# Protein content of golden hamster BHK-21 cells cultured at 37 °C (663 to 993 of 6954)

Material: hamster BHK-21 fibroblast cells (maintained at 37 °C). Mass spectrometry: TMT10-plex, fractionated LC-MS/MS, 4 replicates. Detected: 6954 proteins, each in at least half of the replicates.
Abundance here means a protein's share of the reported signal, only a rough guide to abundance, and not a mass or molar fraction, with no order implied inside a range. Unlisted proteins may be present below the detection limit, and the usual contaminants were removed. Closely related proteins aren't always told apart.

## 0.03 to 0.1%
Acetoacetyl-CoA synthetase (Aacs); 3-ketoacyl-CoA thiolase mitochondrial (Acaa2); Cytoplasmic aconitate hydratase (Aco1); long-chain-fatty-acid--CoA ligase (Acsl4); Disintegrin and metalloproteinase domain-containing protein 10 (Adam10); Adenosine kinase (Adk); Afadin (Afdn); Adenylate kinase 2 mitochondrial (Ak2).
methylmalonate-semialdehyde dehydrogenase (CoA acylating) (Aldh6a1); aldehyde dehydrogenase (NAD(+)) (Aldh7a1); AP-1 complex subunit mu-1 (Ap1m1); MICOS complex subunit (Apool); Sodium/potassium-transporting ATPase subunit beta (Atp1b3); Calcium-transporting ATPase (Atp2b1); V-type proton ATPase subunit H (Atp6v1h); Brain acid soluble protein 1 (Basp1).
Myc box-dependent-interacting protein 1 (Bin1); Biorientation of chromosomes in cell division protein 1-like 1 (Bod1l1); eIF5-mimic protein 1 (Bzw2); Hsp90 co-chaperone Cdc37 (Cdc37); CCAAT/enhancer-binding protein zeta (Cebpz); Coronin (Coro1c); Chondroitin sulfate proteoglycan 4 (Cspg4); Cystatin-B (Cstb).
Catenin beta-1 (Ctnnb1); CTP synthase (Ctps1); Cullin-5 (Cul5); RNA transcription translation and transport factor protein (CUNH14orf166); Dolichyl-diphosphooligosaccharide--protein glycosyltransferase 48 kDa subunit (Ddost); Spliceosome RNA helicase DDX39B (Ddx39b); DnaJ homolog subfamily C member 8 (Dnajc8); Dipeptidyl peptidase 3 (Dpp3).
Dynein light intermediate chain (Dync1li1); Enoyl-CoA delta isomerase 2 mitochondrial (Eci2); Elongation factor 1-delta (Eef1d); Eukaryotic translation initiation factor 3 subunit G (Eif3g); Eukaryotic initiation factor 4A-III (Eif4a3); Eukaryotic translation initiation factor 5 (Eif5); Band 4.1-like protein 2 isoform X11 (Epb41l2); Electron transfer flavoprotein subunit beta (Etfb).
glutamine--fructose-6-phosphate transaminase (isomerizing) (Gfpt1); Guanine nucleotide-binding protein-like 3 (Gnl3); GrpE protein homolog (Grpel1); Minor histocompatibility antigen H13 isoform X1 (Hm13); Heat shock 70 kDa protein 4L (Hspa4l); Integrin beta (Itgb1); KH domain-containing RNA-binding signal transduction-associated protein 1 (Khdrbs1); Lanosterol 14-alpha demethylase (LOC101828258).
Golgin subfamily A member 2 (LOC101831552); Coatomer subunit gamma (LOC101835139); Histone H1.5 (LOC101840609); Annexin (LOC101841734); RNA-binding protein 14 isoform X1 (LOC101843260); DNA helicase (LOC106020784); Matrilin-2 isoform X3 (Matn2); Midasin (Mdn1).
LRP chaperone MESD (Mesd); 28S ribosomal protein S22 mitochondrial (Mrps22); Ribosome assembly factor mrt4 (Mrto4); Metastasis-associated protein MTA2 (Mta2); Unconventional myosin-Ie (Myo1e); Condensin complex subunit 1 (Ncapd2); NAD(P)H dehydrogenase [quinone] 1 (Nqo1); Nardilysin (Nrdc).
Dynamin-like 120 kDa protein mitochondrial (Opa1); Protein kinase C and casein kinase substrate in neurons protein 2 (Pacsin2); Platelet-activating factor acetylhydrolase IB subunit alpha (Pafah1b1); ATP-dependent 6-phosphofructokinase (Pfkl); Phosphoglucomutase-1 (Pgm1); 1-phosphatidylinositol 4-kinase (Pi4ka); Phosphatidylinositol transfer protein alpha isoform (Pitpna); Procollagen-lysine 2-oxoglutarate 5-dioxygenase 1 (Plod1).
procollagen-lysine 5-dioxygenase (Plod3); Mitochondrial-processing peptidase subunit alpha (Pmpca); polyribonucleotide nucleotidyltransferase (Pnpt1); Thioredoxin-dependent peroxide reductase mitochondrial (Prdx3); Pre-mRNA-processing factor 19 (Prpf19); U4/U6 small nuclear ribonucleoprotein Prp4 (Prpf4); Protein prune homolog 2 (Prune2); PC4 and SFRS1-interacting protein (Psip1).
Proteasome subunit beta (Psmb1); Prostaglandin E synthase 3 (Ptges3); Tyrosine-protein phosphatase non-receptor type 23 isoform X1 (Ptpn23); Ras-related protein Rab-1A (Rab1a); Ran GTPase-activating protein 1 (Rangap1); E3 ubiquitin-protein ligase RBBP6 (Rbbp6); Reticulocalbin-2 (Rcn2); Replication protein A subunit (Rpa1).
Large ribosomal subunit protein eL20 (Rpl18a); Small ribosomal subunit protein uS11 (Rps14); Ribonucleoside-diphosphate reductase (Rrm1); Phosphatidylinositol-3-phosphatase SAC1 (Sacm1l); Sorting and assembly machinery component 50 homolog (Samm50); Sec1 family domain-containing protein 1 (Scfd1); SEC23-interacting protein (Sec23ip); Splicing factor 3A subunit 3 (Sf3a3).
Splicing factor 3B subunit 2 (Sf3b2); sphinganine-1-phosphate aldolase (Sgpl1); SH3 and PX domain-containing protein 2B isoform X2 (Sh3pxd2b); Mitochondrial 2-oxoglutarate/malate carrier protein (Slc25a11); Sorting nexin-2 (Snx2); Superoxide dismutase (Sod2); Sulfide:quinone oxidoreductase mitochondrial (Sqor); Signal recognition particle 54 kDa protein (Srp54).
Signal recognition particle subunit SRP68 (Srp68); Protein SGT1 homolog (Sugt1); Transmembrane emp24 domain-containing protein 10 (Tmed10); Thioredoxin-related transmembrane protein 1 (Tmx1); Tripeptidyl-peptidase 2 (Tpp2); Thyroid receptor-interacting protein 11 isoform X2 (Trip11); Elongation factor Ts mitochondrial (Tsfm); Tubulin--tyrosine ligase-like protein 12 (Ttll12).
UDP-N-acetylhexosamine pyrophosphorylase-like protein 1 (Uap1l1); Small subunit processome component 20 homolog (Utp20); U3 small nucleolar RNA-associated protein 6 homolog (Utp6); Vacuolar protein sorting-associated protein 13C isoform X2 (Vps13c); von Willebrand factor A domain-containing protein 8 (Vwa8); Tryptophan--tRNA ligase cytoplasmic (Wars); exportin-7 (Xpo7); 14-3-3 protein theta (Ywhaq).
CAAX prenyl protease (Zmpste24); Zinc finger protein 622 (Znf622).

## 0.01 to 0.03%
ATP-binding cassette sub-family F member 2 (Abcf2); Medium-chain specific acyl-CoA dehydrogenase mitochondrial (Acadm); Very long-chain specific acyl-CoA dehydrogenase mitochondrial (Acadvl); Actin-related protein 2 (Actr2); Alkylglycerone-phosphate synthase (Agps); Aminoacyl tRNA synthase complex-interacting multifunctional protein 1 isoform X2 (Aimp1); Aminoacyl tRNA synthase complex-interacting multifunctional protein 2 (Aimp2); 4-trimethylaminobutyraldehyde dehydrogenase (Aldh9a1); Acidic leucine-rich nuclear phosphoprotein 32 family member (Anp32b); Annexin (Anxa3); AP-1 complex subunit beta-1 (Ap1b1); AP-1 complex subunit gamma (Ap1g1); Acylamino-acid-releasing enzyme (Apeh); Rho GTPase-activating protein 1 (Arhgap1); rho guanine nucleotide exchange factor 6 (Arhgef6); Activating signal cointegrator 1 complex subunit 3 (Ascc3); Asparagine synthetase [glutamine-hydrolyzing] (Asns); Manganese-transporting ATPase 13A1 (Atp13a1); Vacuolar proton pump subunit B (Atp6v1b2); V-type proton ATPase subunit E 1 (Atp6v1e1).
ATPase inhibitor mitochondrial (Atpif1); Transcriptional regulator ATRX (Atrx); Large proline-rich protein BAG6 (Bag6); Baculoviral IAP repeat-containing protein 6 (Birc6); Bleomycin hydrolase (Blmh); Protein kinase C delta-binding protein (Cavin3); PAT complex subunit CCDC47 (Ccdc47); Monocyte differentiation antigen CD14 (Cd14); HLA class II histocompatibility antigen gamma chain isoform X1 (Cd74); Parafibromin (Cdc73); CDK5 regulatory subunit-associated protein 3 (Cdk5rap3); Protein CDV3 homolog isoform X2 (Cdv3); Centrosomal protein of 170 kDa isoform X3 (Cep170); Cofilin-2 (Cfl2); MICOS complex subunit MIC19 isoform X2 (Chchd3); Chloride intracellular channel protein (Clic4); Clathrin light chain (Clta); Cytosolic non-specific dipeptidase (Cndp2); Calponin (Cnn3); Carboxypeptidase D (Cpd).
Carnitine O-palmitoyltransferase 2 mitochondrial (Cpt2); Cullin-4A (Cul4a); Cytoplasmic FMR1-interacting protein (Cyfip1); Drebrin isoform X2 (Dbn1); RNA helicase (Ddx42); ATP-dependent RNA helicase DHX30 (Dhx30); RNA helicase (Dhx36); DnaJ homolog subfamily A member 3 mitochondrial isoform X1 (Dnaja3); DnaJ homolog subfamily B member 11 (Dnajb11); Dynamin-1-like protein (Dnm1l); Deoxynucleotidyltransferase terminal-interacting protein 2 (Dnttip2); Dedicator of cytokinesis protein 5 (Dock5); Dedicator of cytokinesis protein 7 isoform X7 (Dock7); Probable rRNA-processing protein EBP2 (Ebna1bp2); Enhancer of mRNA-decapping protein 4 (Edc4); EH domain-containing protein 2 (Ehd2); Translation initiation factor eIF2B subunit epsilon (Eif2b5); Elongin-A (Eloa); Endoplasmic reticulum resident protein 44 (Erp44); Extended synaptotagmin-2 (Esyt2).
Eukaryotic peptide chain release factor subunit 1 (Etf1); Exosome component 10 (Exosc10); Fatty acyl-CoA reductase (Far1); NADPH:adrenodoxin oxidoreductase mitochondrial (Fdxr); peptidylprolyl isomerase (Fkbp8); pre-rRNA processing protein FTSJ3 (Ftsj3); Polypeptide N-acetylgalactosaminyltransferase (Galnt2); Glutaryl-CoA dehydrogenase mitochondrial (Gcdh); Gem-associated protein 5 isoform X3 (Gemin5); Glyoxalase domain-containing protein 4 (Glod4); Dihydroxyacetone phosphate acyltransferase (Gnpat); General transcription factor IIF subunit 2 (Gtf2f2); Host cell factor 1 isoform X3 (Hcfc1); Hepatoma-derived growth factor isoform X1 (Hdgf); Beta-hexosaminidase (Hexa); Hepatocyte growth factor-regulated tyrosine kinase substrate (Hgs); Huntingtin-interacting protein 1-related protein (Hip1r); Very-long-chain 3-oxoacyl-CoA reductase (Hsd17b12); Hydroxysteroid dehydrogenase-like protein 2 (Hsdl2); Intercellular adhesion molecule 1 (Icam1).
Insulin-degrading enzyme isoform X2 (Ide); Phosphatidylinositol 3 4 5-trisphosphate 5-phosphatase 2 (Inppl1); Importin-9 isoform X1 (Ipo9); Integrin alpha-3 isoform X2 (Itga3); Integrin alpha-5 (Itga5); Inositol 1 4 5-trisphosphate receptor (Itpr3); Proteasome-associated protein ECM29 homolog (Kiaa0368); Kinesin-like protein KIF15 isoform X2 (Kif15); Kinetochore-associated protein 1 (Kntc1); KRR1 small subunit processome component (Krr1); Laminin subunit alpha-5 (Lama5); La-related protein 7 (Larp7); LIM and SH3 domain protein 1 (Lasp1); Leucyl-cystinyl aminopeptidase (Lnpep); Prefoldin subunit 2 (LOC101823264); Large ribosomal subunit protein eL31 (LOC101825069); NADH dehydrogenase [ubiquinone] flavoprotein 1 mitochondrial (LOC101827130); Inverted formin-2-like (LOC101827131); Histone H1.1 (LOC101828080); T-complex protein 1 subunit alpha (LOC101830320).
Scaffold attachment factor B1 isoform X2 (LOC101830764); Core histone macro-H2A (LOC101833610); RNA helicase (LOC101834606); Large ribosomal subunit protein eL42 (LOC101835069); L-lactate dehydrogenase (LOC101835564); Protein NipSnap homolog 3B (LOC101838061); Ribosomal protein L15 (LOC101838491); DnaJ homolog subfamily C member 10 (LOC101838836); Splicing factor 3B subunit 2-like (LOC101839719); Ribosomal L1 domain-containing protein 1 (LOC101839806); Thioredoxin (LOC101840972); Cytochrome P450 20A1 (LOC101844281); ATPase family AAA domain-containing protein 3 (LOC101844585); Terpene cyclase/mutase family member (Lss); Luc7-like protein (Luc7l3); Beta-mannosidase (Manba); Microtubule-associated protein 6 (Map6); S-adenosylmethionine synthase (Mat2a); Myosin phosphatase Rho-interacting protein (Mprip); S-methyl-5'-thioadenosine phosphorylase (Mtap).
methenyltetrahydrofolate cyclohydrolase (Mthfd2); N-alpha-acetyltransferase 25 NatB auxiliary subunit (Naa25); Sialic acid synthase (Nans); Nucleosome assembly protein 1-like 1 isoform X4 (Nap1l1); Nuclear cap-binding protein subunit 1 (Ncbp1); Neutral cholesterol ester hydrolase 1 (Nceh1); Nicalin (Ncln); Nipped-B protein (Nipbl); Nuclear protein localization protein 4 homolog isoform X1 (Nploc4); NSFL1 cofactor p47 (Nsfl1c); tRNA (cytosine(34)-C(5))-methyltransferase (Nsun2); Nuclear pore complex protein Nup153 (Nup153); Nucleoporin p54 isoform X3 (Nup54); Nuclear RNA export factor 1 (Nxf1); UDP-N-acetylglucosamine--peptide N-acetylglucosaminyltransferase 110 kDa subunit (Ogt); Protein polybromo-1 (Pbrm1); Programmed cell death protein 4 (Pdcd4); Sister chromatid cohesion protein PDS5 homolog A isoform X1 (Pds5a); phosphoribosylformylglycinamidine synthase (Pfas); DNA-directed RNA polymerase subunit (Polr1a).
Paraoxonase (Pon2); Liprin-beta-1 (Ppfibp1); U4/U6 small nuclear ribonucleoprotein Prp3 (Prpf3); Proteasome subunit alpha type (Psma5); Proteasome subunit alpha type (Psma6); Proteasome subunit beta (Psmb3); Proteasome subunit beta (Psmb5); Proteasome activator complex subunit 1 (Psme1); Prostaglandin reductase 1 (Ptgr1); Alpha-1 4 glucan phosphorylase (Pygb); Ras-related protein Rab-18 (Rab18); Ras-related protein Rab-2A (Rab2a); Ras GTPase-activating protein nGAP isoform X4 (Rasal2); RNA-binding protein 39 (Rbm39); Regulator of chromosome condensation (Rcc1); Receptor expression-enhancing protein (Reep5); Telomere-associated protein RIF1 (Rif1); E3 ubiquitin protein ligase (Rnf20); Ribonuclease inhibitor (Rnh1); 60S ribosomal protein L18 (Rpl18).
Large ribosomal subunit protein eL34 (Rpl34); Small ribosomal subunit protein uS19 (Rps15); Ras-related protein R-Ras2 (Rras2); RRP12-like protein (Rrp12); Ribosomal RNA processing protein 1 homolog B (Rrp1b); Remodeling and spacing factor 1 isoform X1 (Rsf1); Signal peptidase complex catalytic subunit SEC11 (Sec11a); Vesicle-trafficking protein SEC22b (Sec22b); Protein transport protein Sec24D (Sec24d); Swi5-dependent recombination DNA repair protein 1 homolog (Sfr1); Endophilin-A2 (Sh3gl1); non-specific serine/threonine protein kinase (Slk); Sarcolemmal membrane-associated protein isoform X5 (Slmap); SAFB-like transcription modulator isoform X1 (Sltm); Transcription activator BRG1 isoform X4 (Smarca4); SWI/SNF complex subunit SMARCC1 isoform X2 (Smarcc1); Sorting nexin-1 (Snx1); SPARC (Sparc); Signal peptidase complex subunit 2 (Spcs2); Sarcalumenin isoform X1 (Srl).
FACT complex subunit SSRP1 (Ssrp1); Hsc70-interacting protein (St13); dolichyl-diphosphooligosaccharide--protein glycotransferase (Stt3b); Transcription elongation factor spt6 (Supt6h); Switch-associated protein 70 (Swap70); Symplekin (Sympk); TBC1 domain family member 15 isoform X2 (Tbc1d15); FAST kinase domain-containing protein 4 (Tbrg4); Transcription elongation factor (Tcea1); very-long-chain enoyl-CoA reductase (Tecr); THO complex subunit 2 (Thoc2); Transmembrane protein 43 (Tmem43); Thioredoxin-like protein 1 isoform X2 (Txnl1); Splicing factor U2AF subunit (U2af2); UBX domain-containing protein 4 (Ubxn4); Protein unc-45 homolog A (Unc45a); Nucleolar pre-ribosomal-associated protein 1 (Urb1); ubiquitinyl hydrolase 1 (Usp39); Ubiquitin carboxyl-terminal hydrolase 47 (Usp47); Vesicle-associated membrane protein-associated protein B/C isoform X1 (Vapb).
WASH complex subunit 4 isoform X1 (Washc4); WASH complex subunit 5 (Washc5); non-specific serine/threonine protein kinase (Wnk1); Xaa-Pro aminopeptidase 1 isoform X1 (Xpnpep1); Exportin-T (Xpot); 14-3-3 protein gamma (Ywhag); 14-3-3 protein eta (Ywhah); Zinc finger CCCH domain-containing protein 18 isoform X1 (Zc3h18); Zinc finger protein 638 isoform X3 (Znf638).